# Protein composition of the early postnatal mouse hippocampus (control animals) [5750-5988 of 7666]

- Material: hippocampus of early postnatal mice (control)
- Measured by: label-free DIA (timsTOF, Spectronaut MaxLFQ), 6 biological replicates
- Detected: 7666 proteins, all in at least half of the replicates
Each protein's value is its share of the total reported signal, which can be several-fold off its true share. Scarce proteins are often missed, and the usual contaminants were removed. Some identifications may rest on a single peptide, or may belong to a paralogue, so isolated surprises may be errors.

| gene | protein | share (ppm) | seen in |
| --- | --- | --- | --- |
| Tmem63c | Osmosensitive cation channel TMEM63C | 4.3 | 6/6 |
| Ednrb | Endothelin receptor type B | 4.3 | 6/6 |
| Kcnc1 | Voltage-gated potassium channel KCNC1 | 4.2 | 6/6 |
| Grb10 | Growth factor receptor-bound protein 10 | 4.2 | 6/6 |
| Q9CYS6 | Uncharacterized protein C2orf72 homolog | 4.2 | 6/6 |
| Fcho1 | F-BAR domain only protein 1 | 4.2 | 6/6 |
| Tpst1 | Protein-tyrosine sulfotransferase 1 | 4.2 | 6/6 |
| Xab2 | Pre-mRNA-splicing factor SYF1 | 4.2 | 6/6 |
| Hsd11b1 | 11-beta-hydroxysteroid dehydrogenase 1 | 4.2 | 6/6 |
| Lcat | Phosphatidylcholine-sterol acyltransferase | 4.2 | 6/6 |
| Abca1 | Phospholipid-transporting ATPase ABCA1 | 4.2 | 6/6 |
| Gtf2h2 | General transcription factor IIH subunit 2 | 4.2 | 6/6 |
| Rbms3 | RNA-binding motif, single-stranded-interacting protein 3 | 4.2 | 6/6 |
| Gemin4 | Gem (Nuclear organelle) associated protein 4 | 4.2 | 6/6 |
| Ube2a | Ubiquitin-conjugating enzyme E2 A | 4.2 | 4/6 |
| Rbbp6 | E3 ubiquitin-protein ligase RBBP6 | 4.2 | 6/6 |
| Rusf1 | RUS family member 1 | 4.2 | 6/6 |
| Cbfb | Core-binding factor subunit beta | 4.2 | 6/6 |
| Senp7 | Sentrin-specific protease 7 | 4.2 | 6/6 |
| Zmym2 | Zinc finger MYM-type protein 2 | 4.2 | 6/6 |
| Asphd1 | Aspartate beta-hydroxylase domain-containing protein 1 | 4.2 | 6/6 |
| Ap5b1 | AP-5 complex subunit beta-1 | 4.2 | 6/6 |
| Abl1 | Tyrosine-protein kinase ABL1 | 4.2 | 6/6 |
| Ccdc88c | Protein Daple | 4.2 | 6/6 |
| Cers6 | Ceramide synthase 6 | 4.2 | 6/6 |
| Cep41 | Centrosomal protein of 41 kDa | 4.2 | 6/6 |
| Tmem70 | Transmembrane protein 70, mitochondrial | 4.2 | 6/6 |
| Terf2ip | Telomeric repeat-binding factor 2-interacting protein 1 | 4.2 | 6/6 |
| Pcdhga12 | Protocadherin gamma A12 | 4.1 | 6/6 |
| Ap4m1 | AP-4 complex subunit mu-1 | 4.1 | 6/6 |
| Bcap29 | B-cell receptor-associated protein 29 | 4.1 | 6/6 |
| Tmem109 | Voltage-gated monoatomic cation channel TMEM109 | 4.1 | 6/6 |
| Wsb2 | WD repeat and SOCS box-containing protein 2 | 4.1 | 6/6 |
| Polr1d | DNA-directed RNA polymerases I and III subunit RPAC2 | 4.1 | 6/6 |
| Pex16 | Peroxisomal membrane protein PEX16 | 4.1 | 6/6 |
| Pex1 | Peroxisomal ATPase PEX1 | 4.1 | 6/6 |
| Nprl3 | GATOR1 complex protein NPRL3 | 4.1 | 6/6 |
| Lhfpl4 | LHFPL tetraspan subfamily member 4 protein | 4.1 | 6/6 |
| Usp30 | Ubiquitin carboxyl-terminal hydrolase 30 | 4.1 | 6/6 |
| Chrm4 | Muscarinic acetylcholine receptor M4 | 4.1 | 6/6 |
| Polr3a | DNA-directed RNA polymerase subunit | 4.1 | 6/6 |
| Ubxn2b | UBX domain-containing protein 2B | 4.1 | 6/6 |
| Slco1c1 | Solute carrier organic anion transporter family member 1C1 | 4.1 | 6/6 |
| Fut9 | 4-galactosyl-N-acetylglucosaminide 3-alpha-L-fucosyltransferase 9 | 4.1 | 6/6 |
| Kcnd1 | A-type voltage-gated potassium channel KCND1 | 4.1 | 6/6 |
| Tsc22d2 | TSC22 domain family protein 2 | 4.1 | 6/6 |
| Dnajc9 | DnaJ homolog subfamily C member 9 | 4.1 | 6/6 |
| Tmcc3 | Transmembrane and coiled-coil domain protein 3 | 4.1 | 6/6 |
| Tmem135 | Transmembrane protein 135 | 4.1 | 6/6 |
| Tyw5 | tRNA wybutosine-synthesizing protein 5 | 4.1 | 6/6 |
| Ccdc134 | Coiled-coil domain-containing protein 134 | 4.1 | 6/6 |
| F13a1 | Coagulation factor XIII A chain | 4.1 | 6/6 |
| Stk3 | Serine/threonine-protein kinase 3 | 4.1 | 6/6 |
| Mapkapk2 | MAP kinase-activated protein kinase 2 | 4.1 | 6/6 |
| Dmac1 | Distal membrane-arm assembly complex protein 1 | 4.1 | 6/6 |
| Ehmt2 | Histone-lysine N-methyltransferase EHMT2 | 4.1 | 6/6 |
| Dph1 | 2-(3-amino-3-carboxypropyl)histidine synthase subunit 1 | 4.1 | 6/6 |
| Ctsc | Dipeptidyl peptidase 1 | 4.1 | 6/6 |
| Adh1 | Alcohol dehydrogenase 1 | 4.1 | 6/6 |
| Arf2 | ADP-ribosylation factor 2 | 4.1 | 6/6 |
| Slc9a7 | Sodium/hydrogen exchanger 7 | 4.1 | 6/6 |
| Higd1a | HIG1 domain family member 1A, mitochondrial | 4.1 | 6/6 |
| Snx9 | Sorting nexin-9 | 4.1 | 6/6 |
| Cutc | Copper homeostasis protein cutC homolog | 4.1 | 6/6 |
| Lgi2 | Leucine-rich repeat LGI family member 2 | 4.1 | 6/6 |
| Ankrd13a | Ankyrin repeat domain-containing protein 13A | 4.1 | 6/6 |
| Steep1 | STING ER exit protein | 4 | 6/6 |
| Chn2 | Chimaerin | 4 | 6/6 |
| Mcts2 | Malignant T-cell-amplified sequence 2 | 4 | 6/6 |
| Polr2j | DNA-directed RNA polymerase II subunit RPB11 | 4 | 6/6 |
| Ptp4a3 | Protein tyrosine phosphatase type IVA 3 | 4 | 6/6 |
| Lrrtm2 | Leucine-rich repeat transmembrane neuronal protein 2 | 4 | 6/6 |
| Pes1 | Pescadillo homolog | 4 | 6/6 |
| Mertk | Tyrosine-protein kinase Mer | 4 | 6/6 |
| Armc9 | LisH domain-containing protein ARMC9 | 4 | 6/6 |
| Scamp2 | Secretory carrier-associated membrane protein 2 | 4 | 6/6 |
| Mmtag2 | Multiple myeloma tumor-associated protein 2 homolog | 4 | 6/6 |
| Lpl | Lipoprotein lipase | 4 | 6/6 |
| Pcdhb9 | Protocadherin beta 9 | 4 | 6/6 |
| Grm8 | Glutamate receptor, metabotropic 8 | 4 | 6/6 |
| Rras | Ras-related protein R-Ras | 4 | 6/6 |
| Ttc39b | Tetratricopeptide repeat protein 39B | 4 | 6/6 |
| Nek1 | Serine/threonine-protein kinase Nek1 | 4 | 6/6 |
| Slc13a3 | Na(+)/dicarboxylate cotransporter 3 | 4 | 6/6 |
| Nubpl | Iron-sulfur cluster transfer protein NUBPL | 4 | 6/6 |
| Ncor1 | Nuclear receptor corepressor 1 | 4 | 6/6 |
| Trabd | TraB domain-containing protein | 4 | 6/6 |
| Rnf112 | RING finger protein 112 | 4 | 6/6 |
| Nek4 | Serine/threonine-protein kinase Nek4 | 4 | 6/6 |
| Sox10 | Transcription factor SOX-10 | 4 | 6/6 |
| Myl9 | Myosin regulatory light polypeptide 9 | 4 | 6/6 |
| Abtb3 | Ankyrin repeat- and BTB/POZ domain-containing protein 3 | 4 | 6/6 |
| Ube2e1 | Ubiquitin-conjugating enzyme E2 E1 | 3.9 | 6/6 |
| Rigi | Antiviral innate immune response receptor RIG-I | 3.9 | 6/6 |
| Casp6 | Caspase-6 | 3.9 | 6/6 |
| Casp8 | Caspase-8 | 3.9 | 6/6 |
| Trmt61a | tRNA (adenine(58)-N(1))-methyltransferase catalytic subunit TRMT61A | 3.9 | 6/6 |
| Sin3b | Paired amphipathic helix protein Sin3b | 3.9 | 6/6 |
| Psmb8 | Proteasome subunit beta type-8 | 3.9 | 6/6 |
| Eid2 | EP300-interacting inhibitor of differentiation 2 | 3.9 | 6/6 |
| Ctc1 | CST complex subunit CTC1 | 3.9 | 6/6 |
| Lrrtm4 | Leucine-rich repeat transmembrane neuronal protein 4 | 3.9 | 6/6 |
| Phf3 | PHD finger protein 3 | 3.9 | 6/6 |
| Itgb5 | Integrin beta-5 | 3.9 | 6/6 |
| Ifit3 | Interferon-induced protein with tetratricopeptide repeats 3 | 3.9 | 6/6 |
| Msh2 | DNA mismatch repair protein Msh2 | 3.9 | 6/6 |
| Smg7 | Nonsense-mediated mRNA decay factor SMG7 | 3.9 | 6/6 |
| Fam124a | Family with sequence similarity 124, member A | 3.9 | 6/6 |
| Kctd17 | Potassium channel tetramerisation domain-containing 17 | 3.9 | 6/6 |
| Mon1b | Vacuolar fusion protein MON1 homolog B | 3.9 | 6/6 |
| Slc30a10 | Calcium/manganese antiporter SLC30A10 | 3.9 | 6/6 |
| Tmem266 | Transmembrane protein 266 | 3.9 | 6/6 |
| Ppp1r37 | Protein phosphatase 1 regulatory subunit 37 | 3.9 | 6/6 |
| Bbs1 | BBSome complex member BBS1 | 3.9 | 6/6 |
| Arl5a | ADP-ribosylation factor-like protein 5A | 3.9 | 6/6 |
| Nudt7 | Peroxisomal coenzyme A diphosphatase NUDT7 | 3.9 | 6/6 |
| Gbp2 | Guanylate-binding protein 2 | 3.9 | 6/6 |
| Cgref1 | Cell growth regulator with EF hand domain protein 1 | 3.9 | 6/6 |
| Bad | Bcl2-associated agonist of cell death | 3.8 | 6/6 |
| Ankle2 | Ankyrin repeat and LEM domain-containing protein 2 | 3.8 | 6/6 |
| Man1b1 | Endoplasmic reticulum mannosyl-oligosaccharide 1,2-alpha-mannosidase | 3.8 | 6/6 |
| Thg1l | Probable tRNA(His) guanylyltransferase | 3.8 | 6/6 |
| Ccdc186 | Coiled-coil domain-containing protein 186 | 3.8 | 6/6 |
| Cacng4 | Voltage-dependent calcium channel gamma-4 subunit | 3.8 | 6/6 |
| Synm | Synemin | 3.8 | 6/6 |
| Ccdc167 | Coiled-coil domain-containing protein 167 | 3.8 | 6/6 |
| Gng10 | Guanine nucleotide-binding protein G(I)/G(S)/G(O) subunit gamma-10 | 3.8 | 6/6 |
| Eepd1 | Endonuclease/exonuclease/phosphatase family domain-containing protein 1 | 3.8 | 6/6 |
| Nkain1 | Sodium/potassium-transporting ATPase subunit beta-1-interacting protein 1 | 3.8 | 6/6 |
| Zfyve16 | Zinc finger FYVE domain-containing protein 16 | 3.8 | 6/6 |
| Rpf2 | Ribosome production factor 2 homolog | 3.8 | 6/6 |
| Panx2 | Pannexin-2 | 3.8 | 6/6 |
| Ciao2a | Cytosolic iron-sulfur assembly component 2A | 3.8 | 6/6 |
| Dglucy | D-glutamate cyclase, mitochondrial | 3.8 | 6/6 |
| Gpam | Glycerol-3-phosphate acyltransferase 1, mitochondrial | 3.8 | 6/6 |
| Tox4 | TOX high mobility group box family member 4 | 3.8 | 6/6 |
| Ercc4 | DNA repair endonuclease XPF | 3.8 | 6/6 |
| Ptpdc1 | Protein tyrosine phosphatase domain-containing protein 1 | 3.8 | 6/6 |
| Enpep | Glutamyl aminopeptidase | 3.8 | 6/6 |
| Naa38 | N-alpha-acetyltransferase 38, NatC auxiliary subunit | 3.8 | 6/6 |
| Cebpzos | Protein CEBPZOS | 3.8 | 6/6 |
| Nsun4 | 5-cytosine rRNA methyltransferase NSUN4 | 3.8 | 6/6 |
| Ddrgk1 | DDRGK domain-containing protein 1 | 3.8 | 6/6 |
| Afg2b | ATPase family gene 2 protein homolog B | 3.8 | 6/6 |
| Fhit | Bis(5'-adenosyl)-triphosphatase | 3.8 | 6/6 |
| Eif2s3y | Eukaryotic translation initiation factor 2 subunit 3, Y-linked | 3.8 | 4/6 |
| Dmac2 | Distal membrane-arm assembly complex protein 2 | 3.7 | 6/6 |
| Cpsf4 | Cleavage and polyadenylation specificity factor subunit 4 | 3.7 | 6/6 |
| Cdh4 | Cadherin-4 | 3.7 | 5/6 |
| Dbndd2 | Dysbindin domain-containing protein 2 | 3.7 | 6/6 |
| Magt1 | Dolichyl-diphosphooligosaccharide--protein glycosyltransferase subunit MAGT1 | 3.7 | 5/6 |
| Ptp4a1 | Protein tyrosine phosphatase type IVA 1 | 3.7 | 6/6 |
| Prkab1 | 5'-AMP-activated protein kinase subunit beta-1 | 3.7 | 6/6 |
| Ngb | Neuroglobin | 3.7 | 6/6 |
| Fam8a1 | Family with sequence similarity 8, member A1 | 3.7 | 6/6 |
| Prom1 | Prominin-1 | 3.7 | 6/6 |
| Phc3 | Polyhomeotic-like protein 3 | 3.7 | 6/6 |
| Rnf34 | E3 ubiquitin-protein ligase RNF34 | 3.7 | 6/6 |
| Cep43 | Centrosomal protein 43 | 3.7 | 6/6 |
| Sdhaf4 | Succinate dehydrogenase assembly factor 4, mitochondrial | 3.7 | 6/6 |
| Lrrc20 | Leucine-rich repeat-containing protein 20 | 3.7 | 6/6 |
| Qsox2 | Sulfhydryl oxidase 2 | 3.7 | 6/6 |
| Ptprm | Receptor-type tyrosine-protein phosphatase mu | 3.7 | 6/6 |
| Gse1 | Genetic suppressor element 1 | 3.7 | 6/6 |
| Ptgs1 | Prostaglandin G/H synthase 1 | 3.7 | 6/6 |
| Txnrd3 | Thioredoxin reductase 3 | 3.7 | 6/6 |
| Nos1ap | Carboxyl-terminal PDZ ligand of neuronal nitric oxide synthase protein | 3.7 | 6/6 |
| Ppm1k | Protein phosphatase Mn(2+)-dependent 1K | 3.7 | 6/6 |
| Timmdc1 | Complex I assembly factor TIMMDC1, mitochondrial | 3.7 | 6/6 |
| Herc3 | Hect domain and RLD 3 | 3.7 | 6/6 |
| Pcid2 | PCI domain-containing protein 2 | 3.7 | 6/6 |
| Slc38a2 | Sodium-coupled neutral amino acid symporter 2 | 3.7 | 6/6 |
| Ca11 | Carbonic anhydrase-related protein 11 | 3.7 | 6/6 |
| Edil3 | EGF-like repeat and discoidin I-like domain-containing protein 3 | 3.7 | 6/6 |
| Fbxw5 | F-box/WD repeat-containing protein 5 | 3.7 | 6/6 |
| Mrps10 | Small ribosomal subunit protein uS10m | 3.7 | 6/6 |
| Gabarap | Gamma-aminobutyric acid receptor-associated protein | 3.7 | 6/6 |
| Grwd1 | Glutamate-rich WD repeat-containing protein 1 | 3.7 | 6/6 |
| Ipo8 | Importin-8 | 3.6 | 6/6 |
| Phlpp1 | PH domain leucine-rich repeat-containing protein phosphatase 1 | 3.6 | 6/6 |
| Ttc9c | Tetratricopeptide repeat protein 9C | 3.6 | 6/6 |
| Eloa | Elongin-A | 3.6 | 6/6 |
| Ckm | Creatine kinase M-type | 3.6 | 6/6 |
| Ift46 | Intraflagellar transport protein 46 homolog | 3.6 | 6/6 |
| Plod1 | Procollagen-lysine,2-oxoglutarate 5-dioxygenase 1 | 3.6 | 6/6 |
| Stard5 | StAR-related lipid transfer protein 5 | 3.6 | 6/6 |
| Slc7a10 | Asc-type amino acid transporter 1 | 3.6 | 6/6 |
| Pzp | Pregnancy zone protein | 3.6 | 6/6 |
| Xpo4 | Exportin-4 | 3.6 | 6/6 |
| Fbxo4 | F-box only protein 4 | 3.6 | 6/6 |
| Ggh | Gamma-glutamyl hydrolase | 3.6 | 6/6 |
| 4933427D14Rik | Predicted gene, 43951 | 3.6 | 6/6 |
| Med1 | Mediator of RNA polymerase II transcription subunit 1 | 3.6 | 6/6 |
| Apaf1 | Apoptotic protease-activating factor 1 | 3.6 | 6/6 |
| Mllt11 | Protein AF1q | 3.6 | 6/6 |
| Fgg | Fibrinogen gamma chain | 3.6 | 6/6 |
| Sdc4 | Syndecan-4 | 3.6 | 6/6 |
| Nelfcd | Negative elongation factor D | 3.6 | 6/6 |
| Natd1 | Protein NATD1 | 3.6 | 6/6 |
| Man2b2 | Epididymis-specific alpha-mannosidase | 3.6 | 6/6 |
| Tafa2 | Chemokine-like protein TAFA-2 | 3.6 | 6/6 |
| Wdtc1 | WD and tetratricopeptide repeats protein 1 | 3.6 | 6/6 |
| Entrep2 | Protein ENTREP2 | 3.6 | 6/6 |
| Ercc2 | General transcription and DNA repair factor IIH helicase subunit XPD | 3.6 | 6/6 |
| Prcc | Papillary Renal Cell carcinoma (Translocation-associated) | 3.6 | 6/6 |
| Tmppe | Transmembrane protein with metallophosphoesterase domain | 3.6 | 6/6 |
| Slc27a3 | Long-chain fatty acid transport protein 3 | 3.6 | 6/6 |
| Gon4l | GON-4-like protein | 3.6 | 5/6 |
| Dock6 | Dedicator of cytokinesis protein 6 | 3.5 | 6/6 |
| Tmem94 | Transmembrane protein 94 | 3.5 | 6/6 |
| Sh3d19 | SH3 domain-containing protein 19 | 3.5 | 6/6 |
| Josd2 | Josephin-2 | 3.5 | 6/6 |
| Plpp6 | Polyisoprenoid diphosphate/phosphate phosphohydrolase PLPP6 | 3.5 | 6/6 |
| Heatr1 | HEAT repeat-containing protein 1 | 3.5 | 6/6 |
| Polr2l | DNA-directed RNA polymerases I, II, and III subunit RPABC5 | 3.5 | 6/6 |
| Lamtor5 | Ragulator complex protein LAMTOR5 | 3.5 | 6/6 |
| Sh3yl1 | SH3 domain-containing YSC84-like protein 1 | 3.5 | 6/6 |
| Mlc1 | Membrane protein MLC1 | 3.5 | 6/6 |
| Map3k12 | Mitogen-activated protein kinase kinase kinase 12 | 3.5 | 6/6 |
| Ajap1 | Adherens junction-associated protein 1 | 3.5 | 6/6 |
| Mgst1 | Microsomal glutathione S-transferase 1 | 3.5 | 6/6 |
| Ap4e1 | AP-4 complex subunit epsilon-1 | 3.5 | 6/6 |
| Casp1 | Caspase-1 | 3.5 | 6/6 |
| Snupn | Snurportin-1 | 3.5 | 6/6 |
| Cptp | Ceramide-1-phosphate transfer protein | 3.5 | 6/6 |
| Ttc8 | Tetratricopeptide repeat protein 8 | 3.5 | 6/6 |
| Mrto4 | mRNA turnover protein 4 homolog | 3.5 | 6/6 |
| Nprl2 | GATOR1 complex protein NPRL2 | 3.5 | 4/6 |
| Tm7sf2 | Delta(14)-sterol reductase TM7SF2 | 3.5 | 6/6 |
| Akap6 | A kinase (PRKA) anchor protein 6 | 3.5 | 6/6 |
| B1ARW8 | Uncharacterized protein C1orf122 homolog | 3.5 | 6/6 |
| Slu7 | Pre-mRNA-splicing factor SLU7 | 3.5 | 6/6 |
| Porcn | Protein-serine O-palmitoleoyltransferase porcupine | 3.5 | 6/6 |
| Pglyrp1 | Peptidoglycan recognition protein 1 | 3.5 | 6/6 |
| Fam107b | Protein FAM107B | 3.5 | 6/6 |
| Lrtm2 | Leucine-rich repeat and transmembrane domain-containing protein 2 | 3.5 | 6/6 |
| Ccser2 | Serine-rich coiled-coil domain-containing protein 2 | 3.5 | 6/6 |
| Nip7 | 60S ribosome subunit biogenesis protein NIP7 homolog | 3.5 | 6/6 |
| Mtr | Methionine synthase | 3.5 | 6/6 |